# orc4 – Origin recognition complex subunit 4 in Xenopus laevis [O93479]

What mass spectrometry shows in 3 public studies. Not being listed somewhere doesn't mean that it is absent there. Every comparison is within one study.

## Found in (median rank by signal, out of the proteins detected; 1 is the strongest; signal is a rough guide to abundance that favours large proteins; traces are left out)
  oocytes  rank 2200 of 5100 (1 study)

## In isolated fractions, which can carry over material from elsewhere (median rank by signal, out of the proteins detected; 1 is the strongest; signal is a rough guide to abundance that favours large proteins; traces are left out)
  egg extract, chromatin  rank 89 of 1200 (1 study)

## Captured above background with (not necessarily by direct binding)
  DNA beads vs control, in DNA-bead pull-downs from Xenopus laevis egg extract: 22-fold (n=4)